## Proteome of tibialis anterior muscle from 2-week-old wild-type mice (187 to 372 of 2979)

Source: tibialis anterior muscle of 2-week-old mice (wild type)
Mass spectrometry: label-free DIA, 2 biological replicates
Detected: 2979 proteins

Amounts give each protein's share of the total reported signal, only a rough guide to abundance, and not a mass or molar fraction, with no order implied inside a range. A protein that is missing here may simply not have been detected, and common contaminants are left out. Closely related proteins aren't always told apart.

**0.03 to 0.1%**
Short-chain specific acyl-CoA dehydrogenase, mitochondrial (Acads)
Acetyl-CoA acetyltransferase, mitochondrial (Acat1)
Beta-actin-like protein 2 (Actbl2)
Acylphosphatase-2 (Acyp2)
AHNAK nucleoprotein (desmoyokin) (Ahnak)
Annexin A5 (Anxa5)
Sodium/potassium-transporting ATPase subunit beta-2 (Atp1b2)
ATP synthase F(1) complex subunit delta, mitochondrial (Atp5f1d)
ATP synthase F(0) complex subunit g, mitochondrial (Atp5mg)
ATP synthase F(0) complex subunit k, mitochondrial (Atp5mk)
Voltage-dependent L-type calcium channel subunit alpha-1S (Cacna1s)
Voltage-dependent calcium channel subunit alpha-2/delta-1 (Cacna2d1)
Voltage-dependent L-type calcium channel subunit beta-1 (Cacnb1)
F-actin-capping protein subunit alpha-2 (Capza2)
F-actin-capping protein subunit beta (Capzb)
Caveolin-1 (Cav1)
Caveolae-associated protein 1 (Cavin1)
Collagen alpha-1(VI) chain (Col6a1)
Collagen alpha-2(VI) chain (Col6a2)
Collagen, type VI, alpha 3 (Col6a3)
Atypical kinase COQ8A, mitochondrial (Coq8a)
Carnitine O-palmitoyltransferase 1, muscle isoform (Cpt1b)
Alpha-crystallin B chain (Cryab)
Decorin (Dcn)
2,4-dienoyl-CoA reductase [(3E)-enoyl-CoA-producing], mitochondrial (Decr1)
Dihydrolipoyl dehydrogenase, mitochondrial (Dld)
Elongation factor 1-gamma (Eef1g)
Fructose-1,6-bisphosphatase isozyme 2 (Fbp2)
Fat storage-inducing transmembrane protein 1 (Fitm1)
Peptidyl-prolyl cis-trans isomerase FKBP3 (Fkbp3)
Glycerol-3-phosphate dehydrogenase, mitochondrial (Gpd2)
Glutathione S-transferase P 1 (Gstp1)
Glycogenin-1 (Gyg1)
Glycogen [starch] synthase, muscle (Gys1)
Histone H1.5 (H1-5)
Hydroxyacyl-coenzyme A dehydrogenase, mitochondrial (Hadh)
Protein-cysteine N-palmitoyltransferase HHAT-like protein (Hhatl)
Heterogeneous nuclear ribonucleoproteins A2/B1 (Hnrnpa2b1)
Heterogeneous nuclear ribonucleoprotein A3 (Hnrnpa3)
Heterogeneous nuclear ribonucleoprotein K (Hnrnpk)
Stress-70 protein, mitochondrial (Hspa9)
Heat shock protein beta-1 (Hspb1)
60 kDa heat shock protein, mitochondrial (Hspd1)
10 kDa heat shock protein, mitochondrial (Hspe1)
Isocitrate dehydrogenase [NAD] subunit gamma 1, mitochondrial (Idh3g)
Kelch-like protein 40 (Klhl40)
Galectin-1 (Lgals1)
Prelamin-A/C (Lmna)
Lumican (Lum)
Mitochondrial pyruvate carrier 2 (Mpc2)
Moesin (Msn)
Myosin, heavy polypeptide 13, skeletal muscle (Myh13)
Myosin-3 (Myh3)
Myosin regulatory light chain 2, ventricular/cardiac muscle isoform (Myl2)
Myosin light chain kinase 2, skeletal/cardiac muscle (Mylk2)
Nascent polypeptide-associated complex subunit alpha, muscle-specific form (Naca)
NADH dehydrogenase [ubiquinone] 1 alpha subcomplex subunit 11 (Ndufa11)
NADH dehydrogenase [ubiquinone] 1 alpha subcomplex subunit 12 (Ndufa12)
NADH dehydrogenase [ubiquinone] 1 alpha subcomplex subunit 2 (Ndufa2)
NADH dehydrogenase [ubiquinone] 1 alpha subcomplex subunit 8 (Ndufa8)
NADH dehydrogenase [ubiquinone] 1 beta subcomplex subunit 11, mitochondrial (Ndufb11)
NADH dehydrogenase [ubiquinone] 1 beta subcomplex subunit 5, mitochondrial (Ndufb5)
NADH dehydrogenase [ubiquinone] iron-sulfur protein 5 (Ndufs5)
NADH dehydrogenase [ubiquinone] flavoprotein 2, mitochondrial (Ndufv2)
Obscurin (Obscn)
Protein disulfide-isomerase (P4hb)
PDZ and LIM domain protein 3 (Pdlim3)
Prohibitin 1 (Phb1)
Peroxiredoxin-2 (Prdx2)
Thioredoxin-dependent peroxide reductase, mitochondrial (Prdx3)
Peroxiredoxin-5, mitochondrial (Prdx5)
Small ribosomal subunit protein RACK1 (Rack1)
Large ribosomal subunit protein eL13 (Rpl13)
Large ribosomal subunit protein eL18 (Rpl18)
Large ribosomal subunit protein eL22 (Rpl22)
Large ribosomal subunit protein uL14 (Rpl23)
Large ribosomal subunit protein uL24 (Rpl26)
Large ribosomal subunit protein eL27 (Rpl27)
Large ribosomal subunit protein eL30 (Rpl30)
Large ribosomal subunit protein uL4 (Rpl4)
Large ribosomal subunit protein eL6 (Rpl6)
Large ribosomal subunit protein uL30 (Rpl7)
Small ribosomal subunit protein eS10 (Rps10)
Small ribosomal subunit protein uS15 (Rps13)
Small ribosomal subunit protein uS11 (Rps14)
Small ribosomal subunit protein uS8 (Rps15a)
Small ribosomal subunit protein uS9 (Rps16)
Small ribosomal subunit protein eS19 (Rps19)
Small ribosomal subunit protein eS21 (Rps21)
Small ribosomal subunit protein eS25 (Rps25)
Small ribosomal subunit protein eS28 (Rps28)
Small ribosomal subunit protein uS3 (Rps3)
Small ribosomal subunit protein eS4 (Rps4x)
Small ribosomal subunit protein eS6 (Rps6)
Small ribosomal subunit protein eS7 (Rps7)
Small ribosomal subunit protein eS8 (Rps8)
Small ribosomal subunit protein uS4 (Rps9)
Small ribosomal subunit protein uS2 (Rpsa)
Small COPII coat GTPase SAR1B (Sar1b)
ADP/ATP translocase 2 (Slc25a5)
Superoxide dismutase [Cu-Zn] (Sod1)
Superoxide dismutase [Mn], mitochondrial (Sod2)
Synaptopodin-2 (Synpo2)
Telethonin (Tcap)
Serotransferrin (Tf)
Voltage-gated monoatomic cation channel TMEM109 (Tmem109)
Tropomyosin alpha-3 chain (Tpm3)
Tubulin alpha-8 chain (Tuba8)
Ubiquitin-like modifier-activating enzyme 1 (Uba1)
Ubiquitin-conjugating enzyme E2 N (Ube2n)
Cytochrome b-c1 complex subunit 9 (Uqcr10)
Cytochrome b-c1 complex subunit 8 (Uqcrq)
Transitional endoplasmic reticulum ATPase (Vcp)
WD repeat-containing protein 1 (Wdr1)

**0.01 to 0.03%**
Low molecular weight phosphotyrosine protein phosphatase (Acp1)
Long-chain-fatty-acid--CoA ligase 6 (Acsl6)
Ankyrin-1 (Ank1)
MICOS complex subunit Mic26 (Apoo)
Aquaporin-1 (Aqp1)
ADP-ribosylation factor 5 (Arf5)
PRA1 family protein 3 (Arl6ip5)
Calcium/calmodulin-dependent protein kinase type II subunit alpha (Camk2a)
Platelet glycoprotein 4 (Cd36)
Clathrin heavy chain 1 (Cltc)
Carnitine O-palmitoyltransferase 2, mitochondrial (Cpt2)
Carnitine O-acetyltransferase (Crat)
Dehydrogenase/reductase SDR family member 7C (Dhrs7c)
Dystonin (Dst)
Enoyl-CoA hydratase, mitochondrial (Echs1)
EH domain-containing protein 2 (Ehd2)
Eukaryotic translation initiation factor 2 subunit 2 (Eif2s2)
Eukaryotic translation initiation factor 5A-1 (Eif5a)
Electron transfer flavoprotein-ubiquinone oxidoreductase, mitochondrial (Etfdh)
Fibrillin-1 (Fbn1)
Peptidyl-prolyl cis-trans isomerase FKBP1A (Fkbp1a)
Glutamine amidotransferase-like class 1 domain-containing protein 3, mitochondrial (Gatd3)
Rab GDP dissociation inhibitor beta (Gdi2)
Lactoylglutathione lyase (Glo1)
Guanine nucleotide-binding protein subunit alpha-13 (Gna13)
Histone H1.0 (H1-0)
Adenosine 5'-monophosphoramidase HINT1 (Hint1)
Endoplasmic reticulum chaperone BiP (Hspa5)
Heat shock protein beta-2 (Hspb2)
Heat shock protein beta-6 (Hspb6)
Junctional sarcoplasmic reticulum protein 1 (Jsrp1)
Laminin subunit gamma-1 (Lamc1)
ADP-ribose glycohydrolase MACROD1 (Macrod1)
Cytochrome b (Mt-Cyb)
NADH-ubiquinone oxidoreductase chain 1 (Mtnd1)
NADH dehydrogenase [ubiquinone] 1 beta subcomplex subunit 3 (Ndufb3)
NADH dehydrogenase [ubiquinone] 1 beta subcomplex subunit 9 (Ndufb9)
Nidogen-1 (Nid1)
Mimecan (Ogn)
Profilin-1 (Pfn1)
Periostin (Postn)
Peptidyl-prolyl cis-trans isomerase B (Ppib)
Proline-rich protein 33 (Prr33)
Ras-related protein Rab-10 (Rab10)
Large ribosomal subunit protein uL5 (Rpl11)
Large ribosomal subunit protein uL11 (Rpl12)
Large ribosomal subunit protein eL24 (Rpl24)
Large ribosomal subunit protein eL31 (Rpl31)
Large ribosomal subunit protein uL29 (Rpl35)
Large ribosomal subunit protein eL36 (Rpl36)
Large ribosomal subunit protein eL8 (Rpl7a)
Large ribosomal subunit protein uL2 (Rpl8)
Large ribosomal subunit protein uL10 (Rplp0)
Small ribosomal subunit protein uS5 (Rps2)
Small ribosomal subunit protein uS10 (Rps20)
Small ribosomal subunit protein eS26 (Rps26)
Small ribosomal subunit protein eS1 (Rps3a)
Small ribosomal subunit protein uS7 (Rps5)
Reticulon-4 (Rtn4)
Sorting and assembly machinery component 50 homolog (Samm50)
Succinate dehydrogenase cytochrome b560 subunit, mitochondrial (Sdhc)
Alpha-1-antitrypsin 1-2 (Serpina1b)
Serpin H1 (Serpinh1)
Histone-lysine N-methyltransferase Smyd1 (Smyd1)
Surfeit locus protein 4 (Surf4)
Tropomodulin-4 (Tmod4)
Translationally-controlled tumor protein (Tpt1)
Elongation factor Tu, mitochondrial (Tufm)
Ubiquitin-conjugating enzyme E2 variant 1 (Ube2v1)
Vesicle-associated membrane protein-associated protein A (Vapa)
Y-box-binding protein 3 (Ybx3)
14-3-3 protein gamma (Ywhag)